**14 kDa phosphohistidine phosphatase (PHPT1), Gallus gallus**

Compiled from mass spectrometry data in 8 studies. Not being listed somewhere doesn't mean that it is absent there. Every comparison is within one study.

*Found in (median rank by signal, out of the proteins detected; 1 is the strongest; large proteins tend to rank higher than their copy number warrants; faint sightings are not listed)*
skeletal muscle — rank 310 of 1000 (1 study)
chondrogenic micromass culture — rank 1300 of 5900 (1 study)
liver — rank 1000 of 3300 (2 studies, 310 to 1800)
midbrain — rank 1600 of 5800 (1 study)
brain — rank 2400 of 6300 (1 study)
DT40 cells — rank 2500 of 5100 (2 studies, 2000 to 3100)

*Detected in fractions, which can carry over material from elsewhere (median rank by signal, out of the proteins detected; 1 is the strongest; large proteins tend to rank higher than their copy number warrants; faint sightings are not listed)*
DT40 cells, chromatin — rank 1100 of 5700 (1 study)

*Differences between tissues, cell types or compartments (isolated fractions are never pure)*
Gallus gallus embryo cells; migrasomes (collagen) vs cell body: 1.5x lower (n=3)
Gallus gallus embryo cells; migrasomes (trypsin) vs cell body: 1.9x lower (n=2)